## ARASP2, Probable membrane metalloprotease ARASP2, chloroplastic, Arabidopsis thaliana

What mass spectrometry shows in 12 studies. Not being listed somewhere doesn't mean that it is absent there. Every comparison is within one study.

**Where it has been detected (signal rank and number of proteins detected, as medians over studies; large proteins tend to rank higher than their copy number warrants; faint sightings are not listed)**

shoot; #2200 of 6000 (3 studies, 1200 to 3300)
seedling; #2600 of 4300 (5 studies, 1600 to 4200)
whole plant; #4900 of 8400 (2 studies, 4200 to 5700)

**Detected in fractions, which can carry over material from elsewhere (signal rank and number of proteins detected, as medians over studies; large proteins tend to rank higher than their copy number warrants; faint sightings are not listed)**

shoot, thylakoids; #250 of 2600 (1 study)
leaf, thylakoid membranes; #190 of 1100 (1 study)

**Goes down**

pNHP1 line vs wild type, in leaves of 28-day-old Arabidopsis thaliana plants: 1.5x (n=3)
pNHP2 line vs wild type, in leaves of 28-day-old Arabidopsis thaliana plants: 1.6x (n=3)
var1-1 mutant vs wild type, under cold stress at 12 °C, in whole Arabidopsis thaliana plants: 2.1x (n=3)
nitrogen starvation vs control with nitrogen, in Arabidopsis thaliana Col-0 plants: 1.6x (n=4)